# Serum acylcarnitine profile of estrogen-deprived female C57BL/6 mice given sham vibration

Female C57BL/6 mice were held under complete estrogen deprivation, which models the bone loss and altered fat metabolism seen in patients taking aromatase inhibitors. These animals received a daily sham platform session with no vibration and served as controls for low intensity vibration. Serum from cardiac blood at euthanasia was profiled for acylcarnitines, the carnitine esters that carry fatty acids and other acyl groups into mitochondria for oxidation.

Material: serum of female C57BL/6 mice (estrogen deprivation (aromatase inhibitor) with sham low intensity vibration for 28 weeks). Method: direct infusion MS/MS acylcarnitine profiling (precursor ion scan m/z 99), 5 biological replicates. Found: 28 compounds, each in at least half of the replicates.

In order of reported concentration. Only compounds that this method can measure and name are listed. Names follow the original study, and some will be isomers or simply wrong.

| Compound | Detected in |
| --- | --- |
| CAR 4:0 | 5/5 |
| CAR 3:0 | 5/5 |
| CAR 4:0;OH | 5/5 |
| CAR 5:1 | 5/5 |
| CAR 5:0 | 5/5 |
| CAR 16:0 | 5/5 |
| CAR 18:1 | 5/5 |
| CAR 6:0 | 5/5 |
| CAR 18:2 | 5/5 |
| CAR 14:1 | 5/5 |
| CAR 14:0 | 5/5 |
| CAR 16:1 | 5/5 |
| CAR DC5:0 | 5/5 |
| CAR 10:3 | 5/5 |
| CAR 18:0 | 5/5 |
| CAR 10:0 | 4/5 |
| CAR 10:1 | 5/5 |
| CAR 12:1 | 5/5 |
| CAR 20:4 | 5/5 |
| CAR 12:0 | 5/5 |
| CAR 16:2 | 5/5 |
| CAR 14:2 | 5/5 |
| CAR 8:0 | 5/5 |
| CAR 8:1 | 5/5 |
| CAR DC7:0 | 4/5 |
| CAR 10:2 | 5/5 |
| CAR 20:0 | 5/5 |
| CAR 22:0 | 5/5 |

Short-chain species lead the list, mainly butyryl/isobutyryl-carnitine (C4) and propionylcarnitine (C3), which come largely from branched-chain amino acid and odd-chain catabolism. Long-chain species from fatty acid oxidation, such as C16:0 and C18:1, form the next tier.